# Bacillus subtilis ydgI (Putative NAD(P)H nitroreductase YdgI)

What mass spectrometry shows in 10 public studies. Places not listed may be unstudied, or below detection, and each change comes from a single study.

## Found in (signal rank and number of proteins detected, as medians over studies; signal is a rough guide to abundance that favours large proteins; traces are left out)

pellicle biofilm [rank 530 of 2500 (1 study)]
cultured cells [rank 540 of 1700 (6 studies, 370 to 1100)]
spores [rank 700 of 1300 (1 study)]
spores and germinating cells [rank 940 of 1500 (1 study)]

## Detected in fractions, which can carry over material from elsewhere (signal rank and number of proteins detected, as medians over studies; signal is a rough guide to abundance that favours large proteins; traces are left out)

cultured cells, soluble fraction [rank 350 of 1700 (1 study)]

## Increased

cytosolic fraction of Bacillus subtilis 168 carrying pRAG3::isaA grown in LB medium; subtilin-induced IsaA production (2 h) vs non-induced: quantified only in IsaA induced (n=3)

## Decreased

pellicle biofilm of Bacillus subtilis NCIB 3610; 20 h vs 8 h of biofilm growth: 1.5× (n=3)
pellicle biofilm of Bacillus subtilis NCIB 3610; 32 h vs 8 h of biofilm growth: 1.7× (n=3)